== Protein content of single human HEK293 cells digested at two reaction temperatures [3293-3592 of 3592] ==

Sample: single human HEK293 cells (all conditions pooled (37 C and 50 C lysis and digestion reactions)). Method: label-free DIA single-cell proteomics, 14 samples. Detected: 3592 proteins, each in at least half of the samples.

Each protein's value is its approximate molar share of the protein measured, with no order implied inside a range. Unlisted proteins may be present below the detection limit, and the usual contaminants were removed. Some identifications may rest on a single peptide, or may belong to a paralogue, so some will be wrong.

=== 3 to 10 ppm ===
ADH4 (All-trans-retinol dehydrogenase [NAD(+)] ADH4) [P08319]; AGPAT5 (1-acyl-sn-glycerol-3-phosphate acyltransferase epsilon) [Q9NUQ2]; AKAP7 (A-kinase anchor protein 7 isoform gamma) [Q9P0M2]; ALG11 (GDP-Man:Man(3)GlcNAc(2)-PP-Dol alpha-1,2-mannosyltransferase) [Q2TAA5]; ANAPC5 (Anaphase-promoting complex subunit 5) [Q9UJX4]; ARAP1 (Arf-GAP with Rho-GAP domain, ANK repeat and PH domain-containing protein 1) [Q96P48]; ARHGEF18 (Rho guanine nucleotide exchange factor 18) [Q6ZSZ5]; ARID1A (AT-rich interactive domain-containing protein 1A) [O14497]; ATG9A (Autophagy-related protein 9A) [Q7Z3C6]; B3GLCT (Beta-1,3-glucosyltransferase) [Q6Y288]; BAG1 (BAG family molecular chaperone regulator 1) [Q99933]; BCKDK (Branched-chain alpha-ketoacid dehydrogenase kinase) [O14874]; BCL2L13 (Bcl-2-like protein 13) [Q9BXK5]; BOD1 (Biorientation of chromosomes in cell division protein 1) [Q96IK1]; BORCS5 (BLOC-1-related complex subunit 5) [Q969J3]; BRAP (BRCA1-associated protein) [Q7Z569]; BRD1 (Bromodomain-containing protein 1) [O95696]; BRD3 (Bromodomain-containing protein 3) [Q15059]; C15orf39 (Uncharacterized protein C15orf39) [Q6ZRI6]; C5orf22 (UPF0489 protein C5orf22) [Q49AR2]; C6orf15 (Uncharacterized protein C6orf15) [Q6UXA7]; C8orf82 (UPF0598 protein C8orf82) [Q6P1X6]; CANT1 (Soluble calcium-activated nucleotidase 1) [Q8WVQ1]; CCDC50 (Coiled-coil domain-containing protein 50) [Q8IVM0]; CCNY (Cyclin-Y) [Q8ND76]; CDK16 (Cyclin-dependent kinase 16) [Q00536].
CDS2 (Phosphatidate cytidylyltransferase 2) [O95674]; CFAP36 (Cilia- and flagella-associated protein 36) [Q96G28]; CHD8 (Chromodomain-helicase-DNA-binding protein 8) [Q9HCK8]; CHDH (Choline dehydrogenase, mitochondrial) [Q8NE62]; CHMP7 (Charged multivesicular body protein 7) [Q8WUX9]; CKAP2 (Cytoskeleton-associated protein 2) [Q8WWK9]; CLCN3 (H(+)/Cl(-) exchange transporter 3) [P51790]; CNNM3 (Metal transporter CNNM3) [Q8NE01]; CNOT8 (CCR4-NOT transcription complex subunit 8) [Q9UFF9]; COMT (Catechol O-methyltransferase) [P21964]; DCAF10 (DDB1- and CUL4-associated factor 10) [Q5QP82]; DDX59 (Probable ATP-dependent RNA helicase DDX59) [Q5T1V6]; DHX40 (Probable ATP-dependent RNA helicase DHX40) [Q8IX18]; DICER1 (Endoribonuclease Dicer) [Q9UPY3]; DSN1 (Kinetochore-associated protein DSN1 homolog) [Q9H410]; DTNA (Dystrobrevin alpha) [Q9Y4J8]; EHHADH (Peroxisomal bifunctional enzyme) [Q08426]; EIF4G3 (Eukaryotic translation initiation factor 4 gamma 3) [O43432]; ELP4 (Elongator complex protein 4) [Q96EB1]; EML2 (Echinoderm microtubule-associated protein-like 2) [O95834]; ERCC1 (DNA excision repair protein ERCC-1) [P07992]; ETHE1 (Persulfide dioxygenase ETHE1, mitochondrial) [O95571]; EXOC8 (Exocyst complex component 8) [Q8IYI6]; FASTKD2 (FAST kinase domain-containing protein 2, mitochondrial) [Q9NYY8]; FLAD1 (FAD synthase) [Q8NFF5]; FNBP1 (Formin-binding protein 1) [Q96RU3].
FOXC1 (Forkhead box protein C1) [Q12948]; FUCA1 (Tissue alpha-L-fucosidase) [P04066]; GBF1 (Golgi-specific brefeldin A-resistance guanine nucleotide exchange factor 1) [Q92538]; GET4 (Golgi to ER traffic protein 4 homolog) [Q7L5D6]; GGA3 (ADP-ribosylation factor-binding protein GGA3) [Q9NZ52]; GLRX (Glutaredoxin-1) [P35754]; GNAI1 (Guanine nucleotide-binding protein G(i) subunit alpha-1) [P63096]; GNPAT (Dihydroxyacetone phosphate acyltransferase) [O15228]; GPAA1 (GPI-anchor transamidase component GPAA1) [O43292]; GPD2 (Glycerol-3-phosphate dehydrogenase, mitochondrial) [P43304]; GPNMB (Transmembrane glycoprotein NMB) [Q14956]; GPR107 (Protein GPR107) [Q5VW38]; GSK3B (Glycogen synthase kinase-3 beta) [P49841]; GTF3C4 (General transcription factor 3C polypeptide 4) [Q9UKN8]; GTPBP3 (5-taurinomethyluridine-[tRNA] synthase subunit GTPB3, mitochondrial) [Q969Y2]; HACL1 (2-hydroxyacyl-CoA lyase 1) [Q9UJ83]; HAUS5 (HAUS augmin-like complex subunit 5) [O94927]; HMMR (Hyaluronan mediated motility receptor) [O75330]; HOXA5 (Homeobox protein Hox-A5) [P20719]; IFT74 (Intraflagellar transport protein 74 homolog) [Q96LB3]; INF2 (Inverted formin-2) [Q27J81]; INTS1 (Integrator complex subunit 1) [Q8N201]; IRAK1 (Interleukin-1 receptor-associated kinase 1) [P51617]; JMJD6 (Bifunctional arginine demethylase and lysyl-hydroxylase JMJD6) [Q6NYC1]; JPH1 (Junctophilin-1) [Q9HDC5]; KATNA1 (Katanin p60 ATPase-containing subunit A1) [O75449].
KIF20B (Kinesin-like protein KIF20B) [Q96Q89]; KIF3A (Kinesin-like protein KIF3A) [Q9Y496]; KLC4 (Kinesin light chain 4) [Q9NSK0]; LAMC1 (Laminin subunit gamma-1) [P11047]; LNPEP (Leucyl-cystinyl aminopeptidase) [Q9UIQ6]; LUM (Lumican) [P51884]; MAN1A2 (Mannosyl-oligosaccharide 1,2-alpha-mannosidase IB) [O60476]; MAP1S (Microtubule-associated protein 1S) [Q66K74]; MARS2 (Methionine--tRNA ligase, mitochondrial) [Q96GW9]; MCUR1 (Mitochondrial calcium uniporter regulator 1) [Q96AQ8]; MEPCE (7SK snRNA methylphosphate capping enzyme) [Q7L2J0]; METAP1 (Methionine aminopeptidase 1) [P53582]; MFN2 (Mitofusin-2) [O95140]; MICALL1 (MICAL-like protein 1) [Q8N3F8]; MICU2 (Calcium uptake protein 2, mitochondrial) [Q8IYU8]; MIOS (GATOR2 complex protein MIOS) [Q9NXC5]; MKRN2 (E3 ubiquitin-protein ligase makorin-2) [Q9H000]; MOXD1 (DBH-like monooxygenase protein 1) [Q6UVY6]; MPHOSPH10 (U3 small nucleolar ribonucleoprotein protein MPP10) [O00566]; MPHOSPH8 (M-phase phosphoprotein 8) [Q99549]; MPP2 (MAGUK p55 subfamily member 2) [Q14168]; MTMR6 (Phosphatidylinositol-3,5-bisphosphate 3-phosphatase MTMR6) [Q9Y217]; MYO1E (Unconventional myosin-Ie) [Q12965]; MYSM1 (Deubiquitinase MYSM1) [Q5VVJ2]; NAA25 (N-alpha-acetyltransferase 25, NatB auxiliary subunit) [Q14CX7]; NCAPD3 (Condensin-2 complex subunit D3) [P42695].
NCKIPSD (NCK-interacting protein with SH3 domain) [Q9NZQ3]; NDE1 (Nuclear distribution protein nudE homolog 1) [Q9NXR1]; NECAB1 (N-terminal EF-hand calcium-binding protein 1) [Q8N987]; NGRN (Neugrin) [Q9NPE2]; NHERF2 (Na(+)/H(+) exchange regulatory cofactor NHE-RF2) [Q15599]; NME4 (Nucleoside diphosphate kinase, mitochondrial) [O00746]; NOL6 (Nucleolar protein 6) [Q9H6R4]; NSD2 (Histone-lysine N-methyltransferase NSD2) [O96028]; NSL1 (Kinetochore-associated protein NSL1 homolog) [Q96IY1]; NUF2 (Kinetochore protein Nuf2) [Q9BZD4]; OGFOD3 (2-oxoglutarate and iron-dependent oxygenase domain-containing protein 3) [Q6PK18]; OTUD5 (OTU domain-containing protein 5) [Q96G74]; PACSIN3 (Protein kinase C and casein kinase substrate in neurons protein 3) [Q9UKS6]; PALD1 (Paladin) [Q9ULE6]; PBX2 (Pre-B-cell leukemia transcription factor 2) [P40425]; PDLIM2 (PDZ and LIM domain protein 2) [Q96JY6]; PDSS1 (All trans-polyprenyl-diphosphate synthase PDSS1) [Q5T2R2]; PECR (Peroxisomal trans-2-enoyl-CoA reductase) [Q9BY49]; PHACTR4 (Phosphatase and actin regulator 4) [Q8IZ21]; PHF14 (PHD finger protein 14) [O94880]; PHF3 (PHD finger protein 3) [Q92576]; PI4KB (Phosphatidylinositol 4-kinase beta) [Q9UBF8]; PLBD2 (Putative phospholipase B-like 2) [Q8NHP8]; PLEKHF2 (Pleckstrin homology domain-containing family F member 2) [Q9H8W4]; PLXNA1 (Plexin-A1) [Q9UIW2]; POGZ (Pogo transposable element with ZNF domain) [Q7Z3K3].
POLRMT (DNA-directed RNA polymerase, mitochondrial) [O00411]; PPOX (Protoporphyrinogen oxidase) [P50336]; PPP1R13L (RelA-associated inhibitor) [Q8WUF5]; PPP2R5E (Serine/threonine-protein phosphatase 2A 56 kDa regulatory subunit epsilon isoform) [Q16537]; PRMT7 (Protein arginine N-methyltransferase 7) [Q9NVM4]; PRRC1 (Protein PRRC1) [Q96M27]; PSRC1 (Proline/serine-rich coiled-coil protein 1) [Q6PGN9]; PTDSS1 (Phosphatidylserine synthase 1) [P48651]; PTDSS2 (Phosphatidylserine synthase 2) [Q9BVG9]; PTPMT1 (Phosphatidylglycerophosphatase and protein-tyrosine phosphatase 1) [Q8WUK0]; PTPRF (Receptor-type tyrosine-protein phosphatase F) [P10586]; RAC1 (Ras-related C3 botulinum toxin substrate 1) [P63000]; RAVER2 (Ribonucleoprotein PTB-binding 2) [Q9HCJ3]; RBM19 (Probable RNA-binding protein 19) [Q9Y4C8]; RBM7 (RNA-binding protein 7) [Q9Y580]; RDH13 (Retinol dehydrogenase 13) [Q8NBN7]; RIN2 (Ras and Rab interactor 2) [Q8WYP3]; RINT1 (RAD50-interacting protein 1) [Q6NUQ1]; RMND5A (E3 ubiquitin-protein transferase RMND5A) [Q9H871]; RPF1 (Ribosome production factor 1) [Q9H9Y2]; RXRB (Retinoic acid receptor RXR-beta) [P28702]; SAFB2 (Scaffold attachment factor B2) [Q14151]; SCOC (Short coiled-coil protein) [Q9UIL1]; SEC62 (Translocation protein SEC62) [Q99442]; SESN2 (Sestrin-2) [P58004]; SETD1A (Histone-lysine N-methyltransferase SETD1A) [O15047].
SGF29 (SAGA-associated factor 29) [Q96ES7]; SIK3 (Serine/threonine-protein kinase SIK3) [Q9Y2K2]; SLC25A12 (Electrogenic aspartate/glutamate antiporter SLC25A12, mitochondrial) [O75746]; SLC39A10 (Zinc transporter ZIP10) [Q9ULF5]; SLC4A7 (Sodium bicarbonate cotransporter 3) [Q9Y6M7]; SLC9A6 (Sodium/hydrogen exchanger 6) [Q92581]; SMAD3 (Mothers against decapentaplegic homolog 3) [P84022]; SMURF1 (E3 ubiquitin-protein ligase SMURF1) [Q9HCE7]; SOAT1 (Sterol O-acyltransferase 1) [P35610]; SOX4 (Transcription factor SOX-4) [Q06945]; SPATS2L (SPATS2-like protein) [Q9NUQ6]; STAMBP (STAM-binding protein) [O95630]; STARD7 (StAR-related lipid transfer protein 7, mitochondrial) [Q9NQZ5]; STRN (Striatin) [O43815]; SUPT20H (Transcription factor SPT20 homolog) [Q8NEM7]; SUPT7L (STAGA complex 65 subunit gamma) [O94864]; TACC1 (Transforming acidic coiled-coil-containing protein 1) [O75410]; TAF12 (Transcription initiation factor TFIID subunit 12) [Q16514]; TAF13 (Transcription initiation factor TFIID subunit 13) [Q15543]; TAF6L (TAF6-like RNA polymerase II p300/CBP-associated factor-associated factor 65 kDa subunit 6L) [Q9Y6J9]; TBC1D4 (TBC1 domain family member 4) [O60343]; TDRKH (Tudor and KH domain-containing protein) [Q9Y2W6]; TFPT (TCF3 fusion partner) [P0C1Z6]; THAP11 (THAP domain-containing protein 11) [Q96EK4]; THEM4 (Acyl-coenzyme A thioesterase THEM4) [Q5T1C6]; TIGAR (Fructose-2,6-bisphosphatase TIGAR) [Q9NQ88].
TMEM165 (Putative divalent cation/proton antiporter TMEM165) [Q9HC07]; TMEM184C (Transmembrane protein 184C) [Q9NVA4]; TNPO3 (Transportin-3) [Q9Y5L0]; TOR1A (Torsin-1A) [O14656]; TOR1B (Torsin-1B) [O14657]; TPX2 (Targeting protein for Xklp2) [Q9ULW0]; TRAF6 (TNF receptor-associated factor 6) [Q9Y4K3]; TRAM1 (Translocating chain-associated membrane protein 1) [Q15629]; TRAPPC11 (Trafficking protein particle complex subunit 11) [Q7Z392]; TRAPPC8 (Trafficking protein particle complex subunit 8) [Q9Y2L5]; TRIM32 (E3 ubiquitin-protein ligase TRIM32) [Q13049]; TRNT1 (CCA tRNA nucleotidyltransferase 1, mitochondrial) [Q96Q11]; TRUB2 (Pseudouridylate synthase TRUB2, mitochondrial) [O95900]; TSEN54 (tRNA-splicing endonuclease subunit Sen54) [Q7Z6J9]; TTC33 (Tetratricopeptide repeat protein 33) [Q6PID6]; TTC9C (Tetratricopeptide repeat protein 9C) [Q8N5M4]; TTF2 (Transcription termination factor 2) [Q9UNY4]; TYW1 (S-adenosyl-L-methionine-dependent tRNA 4-demethylwyosine synthase TYW1) [Q9NV66]; UAP1L1 (UDP-N-acetylhexosamine pyrophosphorylase-like protein 1) [Q3KQV9]; UBE4B (Ubiquitin conjugation factor E4 B) [O95155]; UCK1 (Uridine-cytidine kinase 1) [Q9HA47]; UEVLD (Ubiquitin-conjugating enzyme E2 variant 3) [Q8IX04]; UNK (RING finger protein unkempt homolog) [Q9C0B0]; URB1 (Nucleolar pre-ribosomal-associated protein 1) [O60287]; UROD (Uroporphyrinogen decarboxylase) [P06132]; USP11 (Ubiquitin carboxyl-terminal hydrolase 11) [P51784].
USP13 (Ubiquitin carboxyl-terminal hydrolase 13) [Q92995]; USP19 (Ubiquitin carboxyl-terminal hydrolase 19) [O94966]; VPS26B (Vacuolar protein sorting-associated protein 26B) [Q4G0F5]; VPS35L (VPS35 endosomal protein-sorting factor-like) [Q7Z3J2]; VPS51 (Vacuolar protein sorting-associated protein 51 homolog) [Q9UID3]; VPS52 (Vacuolar protein sorting-associated protein 52 homolog) [Q8N1B4]; VRK3 (Serine/threonine-protein kinase VRK3) [Q8IV63]; WDR11 (WD repeat-containing protein 11) [Q9BZH6]; WDR5 (WD repeat-containing protein 5) [P61964]; WDR54 (WD repeat-containing protein 54) [Q9H977]; WFS1 (Wolframin) [O76024]; XPA (DNA repair protein complementing XP-A cells) [P23025]; XPNPEP3 (Xaa-Pro aminopeptidase 3) [Q9NQH7]; XPO6 (Exportin-6) [Q96QU8]; YJU2 (Splicing factor YJU2) [Q9BW85]; ZBTB33 (Transcriptional regulator Kaiso) [Q86T24]; ZC3H7B (Zinc finger CCCH domain-containing protein 7B) [Q9UGR2]; ZFYVE16 (Zinc finger FYVE domain-containing protein 16) [Q7Z3T8]; ZNF280C (Zinc finger protein 280C) [Q8ND82]; ZNF629 (Zinc finger protein 629) [Q9UEG4]; ZWILCH (Protein zwilch homolog) [Q9H900].

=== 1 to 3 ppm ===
AAK1 (AP2-associated protein kinase 1) [Q2M2I8]; ACAD8 (Isobutyryl-CoA dehydrogenase, mitochondrial) [Q9UKU7]; ACSF3 (Malonate--CoA ligase ACSF3, mitochondrial) [Q4G176]; AGTPBP1 (Cytosolic carboxypeptidase 1) [Q9UPW5]; ANKRD46 (Ankyrin repeat domain-containing protein 46) [Q86W74]; ATPAF2 (ATP synthase mitochondrial F1 complex assembly factor 2) [Q8N5M1]; BRMS1L (Breast cancer metastasis-suppressor 1-like protein) [Q5PSV4]; CAMK2G (Calcium/calmodulin-dependent protein kinase type II subunit gamma) [Q13555]; CARMIL1 (F-actin-uncapping protein LRRC16A) [Q5VZK9]; CENPB (Major centromere autoantigen B) [P07199]; CNNM4 (Metal transporter CNNM4) [Q6P4Q7].
COG7 (Conserved oligomeric Golgi complex subunit 7) [P83436]; COMMD3 (COMM domain-containing protein 3) [Q9UBI1]; DPH1 (2-(3-amino-3-carboxypropyl)histidine synthase subunit 1) [Q9BZG8]; DYM (Dymeclin) [Q7RTS9]; ENPP1 (Ectonucleotide pyrophosphatase/phosphodiesterase family member 1) [P22413]; ERMP1 (Endoplasmic reticulum metallopeptidase 1) [Q7Z2K6]; FECH (Ferrochelatase, mitochondrial) [P22830]; FKBPL (FK506-binding protein-like) [Q9UIM3]; FNDC3A (Fibronectin type-III domain-containing protein 3A) [Q9Y2H6]; FOXK2 (Forkhead box protein K2) [Q01167]; GLDC (Glycine dehydrogenase (decarboxylating), mitochondrial) [P23378].
GLE1 (mRNA export factor GLE1) [Q53GS7]; HDAC6 (Protein deacetylase HDAC6) [Q9UBN7]; HLCS (Biotin--protein ligase) [P50747]; IGF1R (Insulin-like growth factor 1 receptor) [P08069]; INPPL1 (Phosphatidylinositol 3,4,5-trisphosphate 5-phosphatase 2) [O15357]; INTS9 (Integrator complex subunit 9) [Q9NV88]; IPO11 (Importin-11) [Q9UI26]; IRAK4 (Interleukin-1 receptor-associated kinase 4) [Q9NWZ3]; MED16 (Mediator of RNA polymerase II transcription subunit 16) [Q9Y2X0]; MPRIP (Myosin phosphatase Rho-interacting protein) [Q6WCQ1]; MRPS18A (Large ribosomal subunit protein mL66) [Q9NVS2].
MSL1 (Male-specific lethal 1 homolog) [Q68DK7]; MTHFR (Methylenetetrahydrofolate reductase (NADPH)) [P42898]; MTMR9 (Myotubularin-related protein 9) [Q96QG7]; NFKB1 (Nuclear factor NF-kappa-B p105 subunit) [P19838]; NFKBIZ (NF-kappa-B inhibitor zeta) [Q9BYH8]; NSUN6 (tRNA (cytosine(72)-C(5))-methyltransferase NSUN6) [Q8TEA1]; OBSL1 (Obscurin-like protein 1) [O75147]; OCLN (Occludin) [Q16625]; PARG (Poly(ADP-ribose) glycohydrolase) [Q86W56]; PARVB (Beta-parvin) [Q9HBI1]; PCYOX1L (Prenylcysteine oxidase 1-like) [Q8NBM8].
PRC1 (Protein regulator of cytokinesis 1) [O43663]; PRKAA2 (5'-AMP-activated protein kinase catalytic subunit alpha-2) [P54646]; Q6ZSR9 (Uncharacterized protein FLJ45252); RAB11FIP5 (Rab11 family-interacting protein 5) [Q9BXF6]; RAPGEF6 (Rap guanine nucleotide exchange factor 6) [Q8TEU7]; SALL2 (Sal-like protein 2) [Q9Y467]; SERPINB6 (Serpin B6) [P35237]; SGPP1 (Sphingosine-1-phosphate phosphatase 1) [Q9BX95]; SIKE1 (Suppressor of IKBKE 1) [Q9BRV8]; SLC15A4 (Solute carrier family 15 member 4) [Q8N697]; SMC6 (Structural maintenance of chromosomes protein 6) [Q96SB8].
SMG8 (Nonsense-mediated mRNA decay factor SMG8) [Q8ND04]; SPATS2 (Spermatogenesis-associated serine-rich protein 2) [Q86XZ4]; STAM (Signal transducing adapter molecule 1) [Q92783]; STIM1 (Stromal interaction molecule 1) [Q13586]; STXBP4 (Syntaxin-binding protein 4) [Q6ZWJ1]; SUV39H1 (Histone-lysine N-methyltransferase SUV39H1) [O43463]; TAF2 (Transcription initiation factor TFIID subunit 2) [Q6P1X5]; TAOK1 (Serine/threonine-protein kinase TAO1) [Q7L7X3]; TMEM245 (Transmembrane protein 245) [Q9H330]; TXNDC16 (Thioredoxin domain-containing protein 16) [Q9P2K2]; UACA (Uveal autoantigen with coiled-coil domains and ankyrin repeats) [Q9BZF9].
USE1 (Vesicle transport protein USE1) [Q9NZ43]; USP24 (Ubiquitin carboxyl-terminal hydrolase 24) [Q9UPU5]; VWA8 (von Willebrand factor A domain-containing protein 8) [A3KMH1]; WASHC5 (WASH complex subunit 5) [Q12768]; ZMYND8 (MYND-type zinc finger-containing chromatin reader ZMYND8) [Q9ULU4].